UDP-glucuronosyltransferase 1A6 (UGT1A6) in Homo sapiens

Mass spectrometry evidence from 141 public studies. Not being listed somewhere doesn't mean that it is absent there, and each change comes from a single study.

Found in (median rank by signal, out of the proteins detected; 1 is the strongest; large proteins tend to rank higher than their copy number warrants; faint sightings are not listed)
NUGC-4 cells [rank 35 of 2300 (1 study)]
HepaRG cells [rank 40 of 2200 (3 studies, 19 to 320)]
patient-derived tumoroids [rank 110 of 6600 (1 study)]
NUGC cells [rank 91 of 2200 (1 study)]
hepatocyte spheroids [rank 120 of 3200 (3 studies, 62 to 210)]
OE19 cells [rank 120 of 3200 (1 study)]
MKN45 cells [rank 140 of 2400 (1 study)]
hepatocytes [rank 200 of 3500 (7 studies, 130 to 270)]
liver microtissues [rank 140 of 1300 (1 study)]
liver spheroids [rank 240 of 3700 (2 studies, 160 to 330)]
UMRC-2 cells [rank 200 of 2400 (1 study)]
LS174T cells [rank 370 of 6000 (1 study)]
jejunal enterocytes [rank 380 of 6200 (1 study)]
BT-20 cells [rank 480 of 6000 (2 studies, 460 to 490)]
kidney tubulointerstitium [rank 520 of 6800 (1 study)]
intestinal epithelial cell monolayers [rank 510 of 5500 (1 study)]
Huh1 cells [rank 550 of 5900 (2 studies, 250 to 860)]
MKN cells [rank 340 of 2200 (1 study)]
primary hepatocytes [rank 530 of 4900 (3 studies, 13 to 1000)]
H1944 cells [rank 390 of 2700 (1 study)]
kidney [rank 480 of 3900 (5 studies, 360 to 1000)]
liver [rank 540 of 4700 (21 studies, middle half 330 to 780)]
jejunal mucosa [rank 630 of 6400 (1 study)]
proximal tubular epithelial cells [rank 670 of 6400 (1 study)]
colon goblet cells [rank 710 of 6800 (1 study)]
Calu-3 cells [rank 750 of 7400 (2 studies, 700 to 800)]
SW1463 cells [rank 820 of 8600 (1 study)]
HCCLM3 cells [rank 730 of 5800 (1 study)]
colon organoids [rank 720 of 5400 (2 studies, 560 to 880)]
Calu-3 cells (Homo sapiens with Severe acute respiratory syndrome coronavirus 2) [rank 840 of 7400 (4 studies, 630 to 900)]
RCC4 cells [rank 790 of 6300 (1 study)]
jejunal enteroids [rank 850 of 6700 (1 study)]
tubulointerstitium [rank 420 of 1300 (1 study)]
SK-OV-3 cells [rank 840 of 4900 (2 studies, 270 to 1400)]
gastric cancer cell lines [rank 1100 of 7500 (1 study)]
urothelial tumoroids [rank 800 of 3800 (1 study)]
enteroids [rank 1000 of 6300 (1 study)]
SW1710 cells [rank 670 of 2500 (1 study)]
iPSC-derived neural stem cells [rank 520 of 1500 (1 study)]
RT-112 cells [rank 750 of 2600 (1 study)]
KM12 cells [rank 1200 of 6700 (1 study)]
iPSC-derived neural stem cells (Homo sapiens with Dengue virus) [rank 580 of 1500 (1 study)]
liver metastasis [rank 1300 of 7000 (1 study)]
urothelial tumor cells [rank 930 of 3700 (1 study)]
Capan-2 cells [rank 1100 of 4900 (1 study)]
iPSC-derived neural stem cells (Homo sapiens with Zika virus) [rank 590 of 1500 (1 study)]
H441 cells [rank 1400 of 7600 (1 study)]
kidney cortex [rank 1200 of 4600 (2 studies, 1200 to 1300)]
LS180 cells [rank 2000 of 11000 (1 study)]
induced hepatocytes [rank 1500 of 5900 (1 study)]
transplanted colon organoids [rank 1400 of 4700 (1 study)]
HaCaT cells [rank 2000 of 8400 (3 studies, 1400 to 3300)]
pluripotent stem cells [rank 1700 of 5600 (1 study)]
fibroblastic foci [rank 1200 of 2700 (1 study)]
Caco-2 cells (Homo sapiens with Severe acute respiratory syndrome coronavirus 2) [rank 1700 of 5100 (4 studies, 510 to 3000)]
HT-29 cells [rank 2400 of 9100 (3 studies, 1600 to 2900)]
A549-ACE2 cells [rank 1900 of 5300 (2 studies, 1700 to 2100)]
786-O cells [rank 1100 of 1600 (1 study)]
bile duct [rank 1900 of 4600 (1 study)]
A549-ACE2 cells (Homo sapiens with Severe acute respiratory syndrome coronavirus 2) [rank 2100 of 5500 (2 studies, 1900 to 2300)]
urinary bladder [rank 2000 of 4600 (1 study)]
colon [rank 1800 of 3600 (2 studies, 1500 to 2100)]
kidney tubules [rank 2200 of 5000 (1 study)]
kidney tubular epithelial cells [rank 3000 of 9200 (1 study)]
colorectal cancer organoids [rank 2600 of 6300 (2 studies, 840 to 4300)]
pancreatic ductal adenocarcinoma xenograft (Homo sapiens with Mus musculus) [rank 1700 of 2800 (1 study)]
Caco-2 cells [rank 2500 of 5700 (4 studies, 1100 to 4000)]
metastatic pancreatic ductal adenocarcinoma tumor [rank 2800 of 7000 (1 study)]
colorectal tumor [rank 2200 of 4000 (1 study)]
HPNE cells [rank 2500 of 4900 (1 study)]
lung [rank 3600 of 9800 (2 studies, 2700 to 4500)]
honeycomb cyst airway [rank 2200 of 3500 (1 study)]
AGS cells [rank 2800 of 5300 (3 studies, 840 to 3000)]
SW480 cells [rank 3500 of 6900 (1 study)]
HPAF-II cells [rank 2900 of 4900 (1 study)]
KM12C cells [rank 3500 of 6800 (1 study)]
KYSE-270 cells [rank 4000 of 8300 (1 study)]
DLD-1 cells [rank 3800 of 7100 (2 studies, 2300 to 5200)]
intestinal organoid monolayers (Homo sapiens with microbial community) [rank 3500 of 6300 (1 study)]
OECM-1 cells [rank 3700 of 6700 (1 study)]
COR-L24 cells [rank 4200 of 8500 (1 study)]
A549 cells (Homo sapiens with Influenza A virus) [rank 4500 of 8600 (1 study)]
Huh7 cells (Homo sapiens with Severe acute respiratory syndrome coronavirus 2) [rank 4300 of 7600 (1 study)]
MCF7 cells [rank 4100 of 6400 (3 studies, 1600 to 4700)]
cultured cancer cells [rank 4600 of 8300 (1 study)]
cancer cell lines [rank 4100 of 6600 (1 study)]
head and neck squamous cell carcinoma tumor [rank 4900 of 9200 (1 study)]
Huh7 cells [rank 4400 of 7400 (3 studies, 1000 to 4900)]
MIA PaCa-2 cells [rank 4300 of 6700 (2 studies, 3100 to 5500)]
293T cells (Homo sapiens with Severe acute respiratory syndrome coronavirus 2) [rank 4600 of 7600 (1 study)]
A549-ACE2 cells (Homo sapiens with Severe acute respiratory syndrome-related coronavirus) [rank 4000 of 5700 (1 study)]
renal proximal tubular epithelial cells (Homo sapiens with BK polyomavirus) [rank 4600 of 7500 (1 study)]
293T cells [rank 4700 of 7600 (1 study)]
GP2d cells [rank 4200 of 6200 (1 study)]
renal proximal tubular epithelial cells [rank 4800 of 7500 (1 study)]
placenta barrier model [rank 4700 of 7000 (1 study)]
LNCaP cells [rank 5400 of 8800 (1 study)]
LS1034 cells [rank 5100 of 7900 (1 study)]
A549 cells [rank 5400 of 8100 (3 studies, 2700 to 6300)]
HEK293 cells [rank 7100 of 11000 (1 study)]
HCT116 cells [rank 7200 of 11000 (1 study)]

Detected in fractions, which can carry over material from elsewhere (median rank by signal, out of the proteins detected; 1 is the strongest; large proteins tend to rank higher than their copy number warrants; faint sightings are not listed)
kidney tubulointerstitium, cellular fraction [rank 100 of 2000 (1 study)]
glomerulus, cellular fraction [rank 150 of 2300 (1 study)]
liver, microsomes [rank 270 of 3800 (1 study)]
liver, RIPA-soluble fraction [rank 490 of 2200 (1 study)]
liver, low-speed pellet [rank 630 of 3600 (1 study)]
Caco-2 cells, membranes [rank 740 of 2600 (1 study)]

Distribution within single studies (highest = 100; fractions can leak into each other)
biliary tract cancer cell lines 100, kidney cancer cell lines 34, esophagus cancer cell lines 5, large intestine cancer cell lines 3, down to pleura cancer cell lines 1
HCC70 cells 100, HCC1954 cells 72, HCC1187 cells 40, HCC1937 cells 26, down to BT-549 cells 12
BT-20 cells 100, HCC1419 cells 14, HCC38 cells 14, CAL-51 cells 10, down to MDA-MB-157 cells 7
hepatocytes 100, Kupffer cells 6, hepatic stellate cells 1
BT-20 cells 100, HCC1937 cells 3, MDA-MB-415 cells 2, T47D cells 2
Caco-2 cells membranes 100
NUGC cells 100, MKN cells 29, HFE cells 1
HuH-1 cells 100, SNU-387 cells 7, SNU-182 cells 1
HuH-1 cells 100, SNU-387 cells 7, SNU-182 cells 1, PH5CM-LTb1 cells 1
SK-OV-3 cells 100

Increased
human A549 lung adenocarcinoma cells expressing ACE2 and H2B-mRFP, infected with SARS-CoV-2 | MDM2 knockout vs non-targeting control, both infected with SARS-CoV-2 | 1.6x (n=4)
differentiated epithelial cells of human colon organoids grown in vitro vs stem cells of human colon organoids grown in vitro | differentiated cells vs stem cells | 1.9x (n=3)
human HCC827 lung adenocarcinoma cells | gefitinib-resistant HCC827/GR vs parental HCC827 | quantified only in GR resistant (n=3)
induced hepatocytes differentiated from human iPSCs in culture vs human induced pluripotent stem cells | induced hepatocytes vs iPSCs, both control | quantified only in iHep control (n=5)
human jejunal enteroids derived from adult stem cells | basal-out suspension culture vs Matrigel culture, both in differentiation medium for 6 days | 4.3x (n=4)
human jejunal enteroids derived from adult stem cells | apical-out suspension culture vs Matrigel culture, both in differentiation medium for 6 days | 5.6x (n=4)
fresh-frozen tumour tissue from patients with liver or bile duct cancers | hepatocellular carcinoma vs intrahepatic cholangiocarcinoma on normal liver | 4x (n=6)
human LNCaP cells | compound T (48 h) vs DMSO | 1.7x (n=3)
human OE33 oesophageal adenocarcinoma cells | radioresistant OE33R vs parental radiosensitive OE33P | 18x (n=4)
human SW1222 colorectal cancer cells | hypoxia vs normoxia, both at pH 7.4 | 1.9x (n=3)
human SW1222 colorectal cancer cells | hypoxia vs normoxia, both at pH 6.4 | 1.6x (n=3)

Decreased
colon tissue from colorectal cancer patients | colorectal cancer tumor vs adjacent normal tissue | 3.5x (n=45)
human HT-29 colorectal adenocarcinoma cells | 25 µM mitragynine (24 h) vs DMSO vehicle | 1.9x (n=5)
human HT-29 colorectal adenocarcinoma cells | 50 µM mitragynine (24 h) vs DMSO vehicle | 1.7x (n=5)
liver tissue from patients with hepatocellular carcinoma | hepatocellular carcinoma tumor vs adjacent non-tumor tissue | 2.2x (n=124)
formalin-fixed paraffin-embedded liver tissue from patients with hepatocellular carcinoma | lymphocyte-rich hepatocellular carcinoma vs adjacent normal tissue | 1.9x (n=13)
human LNCaP prostate cancer cells vs human RWPE-1 benign prostate epithelial cells | LNCaP prostate cancer cells vs benign RWPE-1 cells, both in MEM | quantified only in RWPE-1 MEM (n=3)

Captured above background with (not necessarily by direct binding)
neutravidin pull-downs of clicked probe-labeled proteins from human epithelial cancer cells | x-alk-IAA probe with UV vs DMSO vehicle | 41x (n=4)
neutravidin pull-downs of clicked probe-labeled proteins from human epithelial cancer cells | x-alk-IAA probe with UV vs without UV | 28x (n=4)
anti-HA pull-downs from human HT29 colorectal cancer cells with doxycycline-induced transgene | POU5F1B-HA pull-down vs GFP control | 2.4x (n=3)

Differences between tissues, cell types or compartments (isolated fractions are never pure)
Homo sapiens | hepatic stellate cells vs hepatocytes | 170x lower (n=3)
Homo sapiens | liver sinusoidal endothelial cells vs hepatocytes | quantified only in Hepatocytes (n=3)